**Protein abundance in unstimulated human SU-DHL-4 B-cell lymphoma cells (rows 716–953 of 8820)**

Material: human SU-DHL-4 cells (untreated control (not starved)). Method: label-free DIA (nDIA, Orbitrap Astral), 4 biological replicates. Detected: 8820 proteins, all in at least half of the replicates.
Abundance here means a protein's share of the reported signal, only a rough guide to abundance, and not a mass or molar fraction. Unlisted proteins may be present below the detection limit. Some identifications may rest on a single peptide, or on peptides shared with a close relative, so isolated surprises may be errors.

• NADH dehydrogenase [ubiquinone] 1 alpha subcomplex subunit 8 (NDUFA8)  270 ppm
• 26S proteasome regulatory subunit 6B (PSMC4)  270 ppm
• Lysine--tRNA ligase (KARS1)  270 ppm
• ADP-sugar pyrophosphatase (NUDT5)  270 ppm
• ATP-dependent 6-phosphofructokinase, muscle type (PFKM)  270 ppm
• Programmed cell death protein 6 (PDCD6)  270 ppm
• Probable ATP-dependent RNA helicase DDX6 (DDX6)  270 ppm
• Small ribosomal subunit protein mS27 (MRPS27)  270 ppm
• Large ribosomal subunit protein eL29 (RPL29)  260 ppm
• Ras GTPase-activating protein-binding protein 2 (G3BP2)  260 ppm
• Branched-chain-amino-acid aminotransferase, cytosolic (BCAT1)  260 ppm
• UMP-CMP kinase (CMPK1)  260 ppm
• Zyxin (ZYX)  260 ppm
• 14-3-3 protein eta (YWHAH)  260 ppm
• SH3 domain-binding glutamic acid-rich-like protein 3 (SH3BGRL3)  260 ppm
• Insulin-like growth factor 2 mRNA-binding protein 3 (IGF2BP3)  260 ppm
• Tripeptidyl-peptidase 2 (TPP2)  260 ppm
• Eukaryotic translation initiation factor 2 subunit 3 (EIF2S3)  260 ppm
• Ran-binding protein 17 (RANBP17)  260 ppm
• Serine/threonine-protein phosphatase 2A catalytic subunit alpha isoform (PPP2CA)  260 ppm
• Glucose-6-phosphate 1-dehydrogenase (G6PD)  260 ppm
• Serine/arginine-rich splicing factor 10 (SRSF10)  260 ppm
• Vesicle-associated membrane protein 8 (VAMP8)  260 ppm
• Rho-related GTP-binding protein RhoC (RHOC)  260 ppm
• Asparagine--tRNA ligase, cytoplasmic (NARS1)  260 ppm
• Cytochrome b-c1 complex subunit 2, mitochondrial (UQCRC2)  260 ppm
• B-cell antigen receptor complex-associated protein beta chain (CD79B)  260 ppm
• Phenylalanine--tRNA ligase alpha subunit (FARSA)  260 ppm
• ATP-dependent RNA helicase DDX50 (DDX50)  260 ppm
• Protein transport protein Sec61 subunit alpha isoform 1 (SEC61A1)  260 ppm
• Splicing factor 1 (SF1)  260 ppm
• ADP/ATP translocase 1 (SLC25A4)  260 ppm
• Aminoacyl tRNA synthase complex-interacting multifunctional protein 1 (AIMP1)  260 ppm
• Cytochrome c oxidase subunit NDUFA4 (NDUFA4)  260 ppm
• Cytochrome c oxidase subunit 7A2, mitochondrial (COX7A2)  260 ppm
• Isopentenyl-diphosphate Delta-isomerase 1 (IDI1)  260 ppm
• 28S rRNA (cytosine(4447)-C(5))-methyltransferase (NOP2)  260 ppm
• Transferrin receptor protein 1 (TFRC)  250 ppm
• Protein kish-A (TMEM167A)  250 ppm
• Thioredoxin-like protein 1 (TXNL1)  250 ppm
• Alanine--tRNA ligase, cytoplasmic (AARS1)  250 ppm
• Valine--tRNA ligase (VARS1)  250 ppm
• Proteasome subunit beta type-7 (PSMB7)  250 ppm
• DnaJ homolog subfamily C member 9 (DNAJC9)  250 ppm
• Programmed cell death protein 10 (PDCD10)  250 ppm
• Eukaryotic translation initiation factor 3 subunit F (EIF3F)  250 ppm
• Coatomer subunit beta (COPB1)  250 ppm
• Eukaryotic translation initiation factor 3 subunit D (EIF3D)  250 ppm
• Ras-related protein Rab-10 (RAB10)  250 ppm
• Apoptosis-inducing factor 1, mitochondrial (AIFM1)  250 ppm
• Proteasome subunit alpha type-2 (PSMA2)  250 ppm
• Charged multivesicular body protein 4b (CHMP4B)  250 ppm
• Isocitrate dehydrogenase [NADP] cytoplasmic (IDH1)  250 ppm
• HLA class II histocompatibility antigen, DR alpha chain (HLA-DRA)  250 ppm
• NADH dehydrogenase [ubiquinone] 1 alpha subcomplex subunit 5 (NDUFA5)  250 ppm
• Gamma-glutamylcyclotransferase (GGCT)  250 ppm
• Leucine--tRNA ligase, cytoplasmic (LARS1)  250 ppm
• ATP-dependent RNA helicase DDX3X (DDX3X)  250 ppm
• Prefoldin subunit 6 (PFDN6)  250 ppm
• Glutamine--tRNA ligase (QARS1)  250 ppm
• Twinfilin-2 (TWF2)  250 ppm
• Ribosomal protein eS27-like (RPS27L)  240 ppm
• U1 small nuclear ribonucleoprotein 70 kDa (SNRNP70)  240 ppm
• Malignant T-cell-amplified sequence 1 (MCTS1)  240 ppm
• ATPase family AAA domain-containing protein 3A (ATAD3A)  240 ppm
• Serine/threonine-protein kinase OSR1 (OXSR1)  240 ppm
• Dynein light chain 1, cytoplasmic (DYNLL1)  240 ppm
• Marginal zone B- and B1-cell-specific protein (MZB1)  240 ppm
• Tubulin beta-4A chain (TUBB4A)  240 ppm
• Cell cycle and apoptosis regulator protein 2 (CCAR2)  240 ppm
• Insulin-degrading enzyme (IDE)  240 ppm
• Aminoacyl tRNA synthase complex-interacting multifunctional protein 2 (AIMP2)  240 ppm
• Pyruvate dehydrogenase E1 component subunit alpha, somatic form, mitochondrial (PDHA1)  240 ppm
• Nuclear pore complex protein Nup93 (NUP93)  240 ppm
• RNA-binding protein 39 (RBM39)  240 ppm
• Trifunctional enzyme subunit alpha, mitochondrial (HADHA)  240 ppm
• Nesprin-1 (SYNE1)  240 ppm
• Bifunctional methylenetetrahydrofolate dehydrogenase/cyclohydrolase, mitochondrial (MTHFD2)  240 ppm
• 26S proteasome non-ATPase regulatory subunit 9 (PSMD9)  240 ppm
• Fumarate hydratase, mitochondrial (FH)  240 ppm
• Serine/arginine repetitive matrix protein 2 (SRRM2)  240 ppm
• Peroxiredoxin-4 (PRDX4)  240 ppm
• Mitogen-activated protein kinase 1 (MAPK1)  230 ppm
• Prefoldin subunit 1 (PFDN1)  230 ppm
• Serine/threonine-protein phosphatase 2A activator (PTPA)  230 ppm
• Glutamine amidotransferase-like class 1 domain-containing protein 3, mitochondrial (GATD3)  230 ppm
• Calumenin (CALU)  230 ppm
• Drebrin-like protein (DBNL)  230 ppm
• ATP-binding cassette sub-family F member 1 (ABCF1)  230 ppm
• Serrate RNA effector molecule homolog (SRRT)  230 ppm
• Ras-related protein Rab-5C (RAB5C)  230 ppm
• E3 ubiquitin/ISG15 ligase TRIM25 (TRIM25)  230 ppm
• Proteasome subunit alpha type-3 (PSMA3)  230 ppm
• Chromobox protein homolog 5 (CBX5)  230 ppm
• Transcription factor A, mitochondrial (TFAM)  230 ppm
• Neutrophil cytosol factor 1 (NCF1)  230 ppm
• Poly(U)-binding-splicing factor PUF60 (PUF60)  230 ppm
• Succinate dehydrogenase [ubiquinone] iron-sulfur subunit, mitochondrial (SDHB)  230 ppm
• Splicing factor 3A subunit 1 (SF3A1)  230 ppm
• Diacylglycerol kinase beta (DGKB)  230 ppm
• Septin-2 (SEPTIN2)  230 ppm
• Dynamin-2 (DNM2)  230 ppm
• NADH dehydrogenase [ubiquinone] 1 beta subcomplex subunit 10 (NDUFB10)  230 ppm
• Stomatin-like protein 2, mitochondrial (STOML2)  230 ppm
• Receptor-type tyrosine-protein phosphatase C (PTPRC)  230 ppm
• Casein kinase II subunit beta (CSNK2B)  230 ppm
• Nuclear migration protein nudC (NUDC)  230 ppm
• Large ribosomal subunit protein bL34m (MRPL34)  230 ppm
• Splicing factor U2AF 35 kDa subunit (U2AF1)  230 ppm
• Rho GTPase-activating protein 31 (ARHGAP31)  230 ppm
• H/ACA ribonucleoprotein complex subunit DKC1 (DKC1)  230 ppm
• Galactokinase (GALK1)  230 ppm
• MOB kinase activator 1B (MOB1B)  220 ppm
• Dolichyl-diphosphooligosaccharide--protein glycosyltransferase subunit DAD1 (DAD1)  220 ppm
• Transcription factor BTF3 (BTF3)  220 ppm
• ADP-ribosylation factor-like protein 8B (ARL8B)  220 ppm
• EH domain-containing protein 4 (EHD4)  220 ppm
• S-adenosylhomocysteine hydrolase-like protein 1 (AHCYL1)  220 ppm
• Amidophosphoribosyltransferase (PPAT)  220 ppm
• Large ribosomal subunit protein eL34 (RPL34)  220 ppm
• Serpin B9 (SERPINB9)  220 ppm
• Ribonucleoside-diphosphate reductase subunit M2 (RRM2)  220 ppm
• Caprin-1 (CAPRIN1)  220 ppm
• Tubulin-specific chaperone A (TBCA)  220 ppm
• RNA-binding protein 8A (RBM8A)  220 ppm
• Signal peptidase complex subunit 3 (SPCS3)  220 ppm
• Histone H1.10 (H1-10)  220 ppm
• Dolichyl-diphosphooligosaccharide--protein glycosyltransferase subunit STT3A (STT3A)  220 ppm
• RNA transcription, translation and transport factor protein (RTRAF)  220 ppm
• 26S proteasome non-ATPase regulatory subunit 8 (PSMD8)  220 ppm
• Vacuolar protein sorting-associated protein 35 (VPS35)  220 ppm
• Cytotoxic granule associated RNA binding protein TIA1 (TIA1)  220 ppm
• Vacuolar protein sorting-associated protein 4B (VPS4B)  220 ppm
• Transportin-2 (TNPO2)  220 ppm
• La-related protein 1 (LARP1)  220 ppm
• PEST proteolytic signal-containing nuclear protein (PCNP)  220 ppm
• Microtubule-associated protein RP/EB family member 1 (MAPRE1)  220 ppm
• Putative protein SNX29P2 (SNX29P2)  220 ppm
• Sarcoplasmic/endoplasmic reticulum calcium ATPase 2 (ATP2A2)  220 ppm
• 26S proteasome non-ATPase regulatory subunit 6 (PSMD6)  220 ppm
• RNA cytidine acetyltransferase (NAT10)  220 ppm
• Eukaryotic translation initiation factor 3 subunit H (EIF3H)  220 ppm
• Cytosolic acyl coenzyme A thioester hydrolase (ACOT7)  220 ppm
• Acidic leucine-rich nuclear phosphoprotein 32 family member E (ANP32E)  220 ppm
• Pinin (PNN)  220 ppm
• Enoyl-CoA hydratase, mitochondrial (ECHS1)  220 ppm
• Neutral amino acid transporter B(0) (SLC1A5)  220 ppm
• Thymidylate kinase (DTYMK)  220 ppm
• Destrin (DSTN)  220 ppm
• Translocon-associated protein subunit alpha (SSR1)  220 ppm
• EF-hand domain-containing protein D2 (EFHD2)  220 ppm
• 3-hydroxyisobutyrate dehydrogenase, mitochondrial (HIBADH)  220 ppm
• Pachytene checkpoint protein 2 homolog (TRIP13)  220 ppm
• Protein DEK (DEK)  210 ppm
• Large ribosomal subunit protein eL43 (RPL37A)  210 ppm
• Methylosome protein WDR77 (WDR77)  210 ppm
• Large ribosomal subunit protein eL32 (RPL32)  210 ppm
• ATP-dependent DNA helicase Q1 (RECQL)  210 ppm
• Signal recognition particle 14 kDa protein (SRP14)  210 ppm
• Protein arginine N-methyltransferase 8 (PRMT8)  210 ppm
• U5 small nuclear ribonucleoprotein 200 kDa helicase (SNRNP200)  210 ppm
• Aspartate aminotransferase, cytoplasmic (GOT1)  210 ppm
• Eukaryotic translation initiation factor 4 gamma 2 (EIF4G2)  210 ppm
• Cleavage stimulation factor subunit 2 (CSTF2)  210 ppm
• RNA-splicing ligase RtcB homolog (RTCB)  210 ppm
• Aldehyde dehydrogenase, mitochondrial (ALDH2)  210 ppm
• ADP-ribosylation factor-like protein 1 (ARL1)  210 ppm
• DnaJ homolog subfamily C member 8 (DNAJC8)  210 ppm
• Prefoldin subunit 2 (PFDN2)  210 ppm
• Flavin reductase (NADPH) (BLVRB)  210 ppm
• Pyruvate dehydrogenase E1 component subunit beta, mitochondrial (PDHB)  210 ppm
• Integrin beta-1 (ITGB1)  210 ppm
• Adenylosuccinate lyase (ADSL)  210 ppm
• Vacuolar protein sorting-associated protein 26A (VPS26A)  210 ppm
• Aldo-keto reductase family 1 member A1 (AKR1A1)  210 ppm
• Programmed cell death protein 5 (PDCD5)  210 ppm
• Transmembrane emp24 domain-containing protein 9 (TMED9)  210 ppm
• Dihydrolipoyllysine-residue succinyltransferase component of 2-oxoglutarate dehydrogenase complex, mitochondrial (DLST)  210 ppm
• Microtubule-associated protein 1 light chain 3 beta 2 (MAP1LC3B2/MAP1LC3B)  210 ppm
• Eukaryotic translation initiation factor 3 subunit M (EIF3M)  210 ppm
• Putative ribosomal protein eS10-like (RPS10P5)  210 ppm
• BolA-like protein 2 (BOLA2)  210 ppm
• Ras-related protein Rab-21 (RAB21)  210 ppm
• Integrin beta-6 (ITGB6)  210 ppm
• Serine/arginine-rich splicing factor 6 (SRSF6)  210 ppm
• AP-1 complex subunit beta-1 (AP1B1)  200 ppm
• Very-long-chain enoyl-CoA reductase (TECR)  200 ppm
• Ribosomal protein eL42-like (RPL36AL)  200 ppm
• Protein dpy-30 homolog (DPY30)  200 ppm
• Dihydrolipoyllysine-residue acetyltransferase component of pyruvate dehydrogenase complex, mitochondrial (DLAT)  200 ppm
• Coatomer subunit epsilon (COPE)  200 ppm
• Vesicle-trafficking protein SEC22b (SEC22B)  200 ppm
• Ribonucleoside-diphosphate reductase large subunit (RRM1)  200 ppm
• Ras suppressor protein 1 (RSU1)  200 ppm
• Replication factor C subunit 2 (RFC2)  200 ppm
• ATP-binding cassette sub-family E member 1 (ABCE1)  200 ppm
• Bifunctional 3'-phosphoadenosine 5'-phosphosulfate synthase 1 (PAPSS1)  200 ppm
• Acylamino-acid-releasing enzyme (APEH)  200 ppm
• Dynein light chain roadblock-type 1 (DYNLRB1)  200 ppm
• 26S proteasome regulatory subunit 10B (PSMC6)  200 ppm
• 26S proteasome non-ATPase regulatory subunit 7 (PSMD7)  200 ppm
• Host cell factor 1 (HCFC1)  200 ppm
• Damage-control phosphatase ARMT1 (ARMT1)  200 ppm
• cAMP-dependent protein kinase catalytic subunit beta (PRKACB)  200 ppm
• Pyrin and HIN domain-containing protein 1 (PYHIN1)  200 ppm
• F-box-like/WD repeat-containing protein TBL1XR1 (TBL1XR1)  200 ppm
• N-acetyl-D-glucosamine kinase (NAGK)  200 ppm
• Tetratricopeptide repeat protein 1 (TTC1)  200 ppm
• Ethanolaminephosphotransferase 1 (SELENOI)  200 ppm
• Sterol-4-alpha-carboxylate 3-dehydrogenase, decarboxylating (NSDHL)  200 ppm
• MICOS complex subunit MIC60 (IMMT)  200 ppm
• Structural maintenance of chromosomes protein 2 (SMC2)  200 ppm
• Xaa-Pro dipeptidase (PEPD)  200 ppm
• Frataxin, mitochondrial (FXN)  200 ppm
• Cold-inducible RNA-binding protein (CIRBP)  200 ppm
• Very-long-chain (3R)-3-hydroxyacyl-CoA dehydratase 3 (HACD3)  200 ppm
• SUMO-activating enzyme subunit 2 (UBA2)  190 ppm
• Paraspeckle component 1 (PSPC1)  190 ppm
• Serine/threonine-protein kinase PAK 1 (PAK1)  190 ppm
• Dynamin-like GTPase OPA1, mitochondrial (OPA1)  190 ppm
• ADP-ribosylation factor 5 (ARF5)  190 ppm
• Small nuclear ribonucleoprotein F (SNRPF)  190 ppm
• Cytochrome c oxidase subunit 6C (COX6C)  190 ppm
• Translationally-controlled tumor protein (TPT1)  190 ppm
• RNA-binding protein Musashi homolog 2 (MSI2)  190 ppm
• Ras-related protein Rab-18 (RAB18)  190 ppm
• Dihydropteridine reductase (QDPR)  190 ppm
• MICOS complex subunit MIC19 (CHCHD3)  190 ppm
• Phosphatidylinositol-3-phosphatase SAC1 (SACM1L)  190 ppm
• Switch-associated protein 70 (SWAP70)  190 ppm
• Sorbitol dehydrogenase (SORD)  190 ppm
• Glutathione S-transferase 3, mitochondrial (MGST3)  190 ppm
• Thy-1 membrane glycoprotein (THY1)  190 ppm
• Very long-chain specific acyl-CoA dehydrogenase, mitochondrial (ACADVL)  190 ppm
• DnaJ homolog subfamily B member 1 (DNAJB1)  190 ppm
• Cytochrome b-c1 complex subunit 10 (UQCR11)  190 ppm
• Basigin (BSG)  190 ppm
• WD repeat-containing protein 43 (WDR43)  190 ppm